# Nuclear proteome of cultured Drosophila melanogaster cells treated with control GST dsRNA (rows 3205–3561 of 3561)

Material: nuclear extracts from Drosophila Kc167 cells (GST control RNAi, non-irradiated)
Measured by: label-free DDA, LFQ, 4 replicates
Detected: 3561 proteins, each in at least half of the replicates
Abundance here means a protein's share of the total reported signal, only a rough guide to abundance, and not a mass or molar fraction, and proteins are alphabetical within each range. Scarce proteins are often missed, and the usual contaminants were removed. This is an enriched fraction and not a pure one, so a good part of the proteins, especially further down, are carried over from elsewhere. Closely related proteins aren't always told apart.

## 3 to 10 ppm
gene	description
Abl	Tyrosine-protein kinase Abl
Abp1	Drebrin-like protein
Acbp8	LD35087p
AdipoR	Adiponectin receptor protein
AgmNAT	Agmatine N-acetyltransferase
Ak6	Adenylate kinase isoenzyme 6 homolog
alien	COP9 signalosome complex subunit 2
alpha-Man-Ia	Mannosyl-oligosaccharide alpha-1,2-mannosidase IA
alpha-Man-IIa	Alpha-mannosidase 2
alpha4GT1	Alpha1,4-galactosyltransferase 1
Ankrd11	LD07457p
anne	Cation-transporting ATPase
anon-WO0118547.376	BUD13 homolog
anon-WO0118547.426	LD38634p
anon2A5	RE28913p
app	Palmitoyltransferase app
apt	Apontic, isoform E
Arc2	Activity-regulated cytoskeleton associated protein 2
ArfGAP1	ADP-ribosylation factor GTPase activating protein 1, isoform A
Art8	Arginine methyltransferase 8
Atac2	Ada2a-containing complex component 2
ATbp	AT-rich binding protein
Ate1	Arginyl-tRNA--protein transferase 1
Atg1	Autophagy-related 1, isoform B
Atg13	Autophagy-related protein 13 homolog
Atg16	Autophagy-related 16, isoform C
Atg9	Autophagy-related protein 9
atl	Atlastin
az2	Az2
BcDNA:AT30027	FI08349p
BcDNA:GH22993	Elongation of very long chain fatty acids protein
BcDNA:LD02427	Myb/SANT-like DNA-binding domain-containing protein
BcDNA:RH61042	FI09328p
Bdp1	B double prime 1, isoform B
BG:DS09217.4	Leucine carboxyl methyltransferase 1
BI-1	Bax inhibitor 1
BP1002	HDC14659
btz	Barentsz, isoform A
c12.2	C12.2, isoform A
cbc	Protein CLP1 homolog
cdc14	Cell division cycle 14, isoform B
Cdk8	Cyclin-dependent kinase 8
CG10438a	DNA-directed RNA polymerase subunit
cg10466	RNA-binding motif protein, X-linked 2
CG117799	Mitochondrial import inner membrane translocase subunit TIM44
CG1218	Histone PARylation factor 1-like
CG13923	AT01075p
Cg17746	protein-serine/threonine phosphatase
CG3107	Presequence protease, mitochondrial
cg3225	RNA helicase
CG33331	Phosphatidate cytidylyltransferase, mitochondrial
CG3430	Mini-chromosome maintenance complex-binding protein
CG40289	Uncharacterized protein, isoform D
CG4622	Zinc finger CCHC domain-containing protein 8 homolog
CG4743	S-adenosylmethionine mitochondrial carrier protein homolog
CG4928	UNC93-like protein
CG6171	Aprataxin and PNK-like factor
CG7871	Uncharacterized protein
CG8230	Dymeclin
CG9112	Reticulocalbin-3
CG9132	NECAP-like protein CG9132
CG9853	Golgi to ER traffic protein 4 homolog
Cmtr1	Cap-specific mRNA (nucleoside-2'-O-)-methyltransferase 1
CNPYb	Canopy b
Cog8	Conserved oligomeric Golgi complex subunit 8
CSN6	COP9 signalosome complex subunit 6
CSN7	COP9 signalosome complex subunit 7
Csp	DnaJ homolog subfamily C member 5 homolog
Ctl1	Choline transporter-like 1
Cul1	Cullin homolog 1
cutlet	Chromosome transmission fidelity protein 18 homolog
CycT	Cyclin-T
Cyp12d1-d	Probable cytochrome P450 12d1 distal, mitochondrial
dCat-4	FI04531p
Dgkepsilon	Diacylglycerol kinase
dgrn	Degringolade, isoform D
dgt2	Augmin complex subunit dgt2
Dmel\CG10098	LD30995p
Dmel\CG10209	Regulatory protein zeste
Dmel\CG10338	FI20169p1
Dmel\CG10375	LD07883p
Dmel\CG11125	AT01712p
Dmel\CG11279	GEO07182p1
Dmel\CG11309	GH24315p
Dmel\CG11788	Sister chromatid cohesion protein DCC1
Dmel\CG11808	GH08125p
Dmel\CG11893	IP11926p
Dmel\CG12159	GH27834p
Dmel\CG12237	LP01149p
Dmel\CG12320	Protein AAR2 homolog
Dmel\CG12659	LD10749p
Dmel\CG12848	IP05433p
Dmel\CG13001	RE69682p
Dmel\CG14352	Regulatory protein zeste
Dmel\CG1440	Bleomycin hydrolase
Dmel\CG14883	FI21838p1
Dmel\CG15432	GEO11163p1
Dmel\CG16787	FI07217p
Dmel\CG17271	Uncharacterized protein, isoform A
Dmel\CG17272	Myosin-2 essential light chain
Dmel\CG18011	LD39136p
Dmel\CG18547	IP11040p
Dmel\CG2129	LD35215p
Dmel\CG2540	Gamma-glutamylcyclotransferase
Dmel\CG2698	Uncharacterized protein, isoform H
Dmel\CG31548	Ketoreductase domain-containing protein
Dmel\CG31955	GEO11681p1
Dmel\CG3223	GH08043p
Dmel\CG32706	RRM domain-containing protein
Dmel\CG34148	Uncharacterized protein, isoform B
Dmel\CG3448	RE59279p
Dmel\CG3652	Protein YIPF
Dmel\CG3704	GPN-loop GTPase
Dmel\CG3918	Protein SREK1IP1
Dmel\CG4230	GH16729p
Dmel\CG42488	Transmembrane protein 141
Dmel\CG42748	GH01875p
Dmel\CG4593	Coiled-coil domain-containing protein 25
Dmel\CG4645	Protein YIPF
Dmel\CG4658	RE10231p
Dmel\CG4853	FI05912p
Dmel\CG4860	Short-chain specific acyl-CoA dehydrogenase, mitochondrial
Dmel\CG5114	GM02567p
Dmel\CG5149	MTOR-associated protein MEAK7
Dmel\CG5355	Prolyl endopeptidase
Dmel\CG6443	Replication termination factor 2
Dmel\CG6511	IP13783p
Dmel\CG6567	palmitoyl-protein hydrolase
Dmel\CG6984	Enoyl-CoA hydratase domain-containing protein 3, mitochondrial
Dmel\CG7130	GEO11142p1
Dmel\CG7265	2-(3-amino-3-carboxypropyl)histidine synthase subunit 2
Dmel\CG7656	Uncharacterized protein, isoform A
Dmel\CG7791	Peptidase_M3 domain-containing protein
Dmel\CG7849	IP08469p
Dmel\CG8001	GH28796p
Dmel\CG8187	LD35843p
Dmel\CG8460	Chitinase domain-containing protein 1
Dmel\CG9425	Helicase with zinc finger, isoform B
DNA2	Uncharacterized protein, isoform C
DS00797.6	Uncharacterized protein, isoform B
Dscam1	Cell adhesion molecule Dscam1
EB-SUN	FI16628p1
EG:95B7.10	Uncharacterized protein, isoform D
firewood	GEO11555p1
Fmo-2	Flavin-containing monooxygenase
foi	Zinc transporter foi
foxo	Forkhead box protein O
fray	Frayed, isoform A
galectin	Galectin
Gclm	GCS light chain
Gem3	RNA helicase
gi21430616	FI02830p
Gip	Putative hydroxypyruvate isomerase
Girdin	Girdin, isoform B
GMF	Glia maturation factor
Gpdh1	Glycerol-3-phosphate dehydrogenase [NAD(+)], cytoplasmic
GstD9	Glutathione S transferase D9, isoform A
GstT4	GH16740p
Hers	Histone gene-specific epigenetic repressor in late S phase, isoform D
Hexo1	Beta-hexosaminidase
HIP-R/HIP	Hsc70-interacting protein 2
hook	Protein hook
Hsp70Aa/Hsp70Ab	Major heat shock 70 kDa protein Aa
Hydr1	Alpha/beta hydrolase 1, isoform B
ida	Imaginal discs arrested
ihog	Interference hedgehog
ima	LD36653p
Irk1	Inwardly rectifying potassium channel 1, isoform C
Iru	E3 ubiquitin-protein ligase Iruka
ix	Mediator of RNA polymerase II transcription subunit 29
janA	Sex-regulated protein janus-A
JMJD6	Bifunctional arginine demethylase and lysyl-hydroxylase JMJD6
Kaz	E3 ubiquitin-protein transferase MAEA
Kcmf1	E3 ubiquitin-protein ligase Kcmf1
kek1	Kekkon 1, isoform B
Kmn1	CG1558-RA protein
kri	Krishah, isoform A
Lac	Lachesin
lace	serine C-palmitoyltransferase
Lap1	Protein lap1
lmgA	Anaphase-promoting complex subunit 11
LTV1	Protein LTV1 homolog
maf-S	GH02096p
mbt	Serine/threonine-protein kinase PAK mbt
MCTS1	Malignant T-cell-amplified sequence 1 homolog
mdcds_12730	Uncharacterized protein, isoform D
MED24	Mediator of RNA polymerase II transcription subunit 24
MED4	Mediator of RNA polymerase II transcription subunit 4
Meltrin	Meltrin, isoform D
Mettl1	tRNA (guanine-N(7)-)-methyltransferase
Mocs2A	Molybdopterin synthase sulfur carrier subunit
Mrm2	rRNA methyltransferase 2, mitochondrial
mRNA-cap	mRNA-capping enzyme
mRpL35	Large ribosomal subunit protein bL35m
msd1	Augmin complex subunit msd1
msd5	Augmin complex subunit msd5
mtDNA-helicase	Mitochondrial DNA helicase
mtRNApol	DNA-directed RNA polymerase
Naprt	Nicotinate phosphoribosyltransferase
nbs	Nibrin
Nedd8	Ubiquitin-like protein NEDD8
Ntf-2	NTF2-related export protein
Nuf2	Nuf2
O-fut1	GDP-fucose protein O-fucosyltransferase 1
Pak	Serine/threonine-protein kinase Pak
pan	Protein pangolin, isoforms A/H/I/S
PCB	Pyruvate carboxylase
pdgy	Luciferin 4-monooxygenase
Pect	ethanolamine-phosphate cytidylyltransferase
PIG-H	IP07787p
pll	Serine/threonine-protein kinase pelle
POLDIP2	GH11824p
PolE2	DNA polymerase epsilon subunit 2
Polr3D	FI04119p
Pp4-19C	Serine/threonine-protein phosphatase 4 catalytic subunit
Ppcs	Phosphopantothenoylcysteine synthetase, isoform A
PQBP1	LD40504p
Prestin	FI18412p1
Prim1	DNA primase small subunit
pst	Pastrel, isoform E
puf	Ubiquitin carboxyl-terminal hydrolase puf
pum	Maternal protein pumilio
Pus7	Pseudouridylate synthase 7 homolog
RabGGTa	Geranylgeranyl transferase type-2 subunit alpha
Ravus	FI14740p
Rbcn-3B	Rabconnectin-3B, isoform A
ReepA	Receptor expression-enhancing protein
REPTOR-BP	REPTOR-binding partner
Rev1	DNA repair protein Rev1
RhoGAP68F	Rho GTPase-activating protein 68F
RhoGAPp190	Rho GTPase-activating protein 190
ric8a	Chaperone Ric-8
Rlip	RalA-binding protein 1
rogdi	Protein rogdi
rtet	BcDNA.LD28419
rumi	O-glucosyltransferase rumi
Saf6	SAGA factor-like TAF6
Scot	Succinyl-CoA:3-ketoacid-coenzyme A transferase, mitochondrial
Secp43	tRNA selenocysteine-associated protein 1
Set2	Histone-lysine N-methyltransferase Set2
Setd3	Actin-histidine N-methyltransferase
Shark	Tyrosine-protein kinase Shark
sicily	NADH dehydrogenase (ubiquinone) complex I, assembly factor 6 homolog
Sin	Sex-lethal interactor, isoform C
skd	Mediator of RNA polymerase II transcription subunit 13
SKI3	LP07472p
Smg5	LD36341p
sni	LD36273p
Snp	3'-5' exonuclease Snipper
Sod1	Superoxide dismutase [Cu-Zn]
spag	RNA polymerase II-associated protein 3
stai	RH02809p
Su(dx)	E3 ubiquitin-protein ligase Su(dx)
syd	JNK-interacting protein 3
Syx5	Syntaxin-5
Taf11	Transcription initiation factor TFIID subunit 11
Taf13	Transcription initiation factor TFIID subunit 13
Tdg	G/T mismatch-specific thymine DNA glycosylase
Tep4	Thioester-containing protein 4, isoform B
tgo	Aryl hydrocarbon receptor nuclear translocator homolog
trc	Serine/threonine-protein kinase tricornered
Trf4-1	Non-canonical poly(A) RNA polymerase protein Trf4-1
Trmt10A	tRNA (guanine(9)-N(1))-methyltransferase Trmt10A
Ttc19	Tetratricopeptide repeat protein 19 homolog, mitochondrial
tyn	RE15579p
tzn	Tenzing norgay, isoform B
Uaf1	WD repeat-containing protein 48 homolog
Ubc4	Ubiquitin-conjugating enzyme E2-22 kDa
Ufd4	E3 ubiquitin-protein ligase Ufd4
Upf2	RE04053p
Upf3	FI21285p1
Vps25	Vacuolar protein-sorting-associated protein 25
Vps8	Vacuolar protein sorting-associated protein 8 homolog
wdp	Protein windpipe
wol	Dolichyl-phosphate beta-glucosyltransferase
Xrp1	Xrp1, isoform A

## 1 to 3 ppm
gene	name
Ada2a	Transcriptional adapter 2A
AMPdeam	AMP deaminase
Amun	Amun, isoform A
anon-EST:Posey170	LD38004p
anon-WO0140519.162	BRD4 interacting chromatin remodeling complex associated protein, isoform C
Best1	Bestrophin homolog
Bx	Beadex, isoform A
CG10038	FAM172 family protein homolog CG10038
CG13174	GM20958p
CG18238	GH28815p
chico	Insulin receptor substrate 1
CHKov2	CHK domain ov2
Claspin	Claspin
clt	Cricklet
Coq6	Ubiquinone biosynthesis monooxygenase COQ6, mitochondrial
Cyt-c-p	Cytochrome c-2
Cyt-c1L	Cytochrome c1, heme protein, mitochondrial
dare	NADPH:adrenodoxin oxidoreductase, mitochondrial
Dmel\CG10376	SD03870p
Dmel\CG10463	tRNA-dihydrouridine(47) synthase
Dmel\CG10778	Alkyl transferase
Dmel\CG10973	LD28549p
Dmel\CG11151	GEO07753p1
Dmel\CG12219	LD26135p
Dmel\CG1265	Solute carrier family 66 member 3
Dmel\CG1360	RE27803p
Dmel\CG13895	FI01820p
Dmel\CG14615	RE68036p
Dmel\CG15717	CG15717-PA
Dmel\CG18731	FI06539p
Dmel\CG2246	Uncharacterized protein, isoform P
Dmel\CG3038	Hexosyltransferase
Dmel\CG45071	LD27370p
Dmel\CG5245	Zinc finger protein 865
Dmel\CG5346	FI07970p
Dmel\CG7460	Uncharacterized protein, isoform B
Dmel\CG8388	IP14661p
Dmel\CG8993	GEO01508p1
Dmel\CG9149	Acetyl-CoA acetyltransferase 2
Dnz1	Palmitoyltransferase
Dsor1	Dual specificity mitogen-activated protein kinase kinase dSOR1
Efa6	PH and SEC7 domain-containing protein
Ehbp1	Eps15 homology domain containing protein-binding protein 1, isoform G
grass	Serine protease grass
GstE13	Glutathione S transferase E13, isoform A
GstE2	Glutathione S transferase E2
Hen1	Small RNA 2'-O-methyltransferase
IKKbeta	Inhibitor of nuclear factor kappa-B kinase subunit beta
Lamtor4	Ragulator complex protein LAMTOR4 homolog
Las	Lipoyl synthase, mitochondrial
Liprin-beta	AT31531p
Lpin	Lipin, isoform C
Lsd-2	Lipid storage droplets surface-binding protein 2
Madm	Nuclear receptor-binding protein homolog
Max	Protein max
Mpi	Mannose-6-phosphate isomerase
mRpL32	Large ribosomal subunit protein bL32m
neur	Protein neuralized
Not10	CCR4-NOT transcription complex subunit 10
Oga	O-GlcNAcase
Pcif1	FI17508p1
Pdk	[Pyruvate dehydrogenase (acetyl-transferring)] kinase, mitochondrial
Pngl	Peptide-N(4)-(N-acetyl-beta-glucosaminyl)asparagine amidase
Ppat-Dpck	Bifunctional phosphopantetheine adenylyltransferase - Dephospho-CoA kinase
Ppn	Papilin
Psf3	DNA replication complex GINS protein PSF3
raskol	Ras GTPase-activating protein raskol
RNaseZ	Ribonuclease Z, mitochondrial
shn	Schnurri, isoform A
Strump	WASH complex subunit homolog 5
svr	Carboxypeptidase D
Tmtc4	Protein O-mannosyl-transferase Tmtc4
Tpt	2'-phosphotransferase
Usp1	BcDNA.LD22910
Vps36	Vacuolar protein-sorting-associated protein 36
wge	Protein winged eye
whd	carnitine O-palmitoyltransferase
wts	Serine/threonine-protein kinase Warts
Ype	Protein yippee
Zwilch	Protein zwilch

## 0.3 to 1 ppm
gene	description	known location
chn	Protein charlatan	nucleus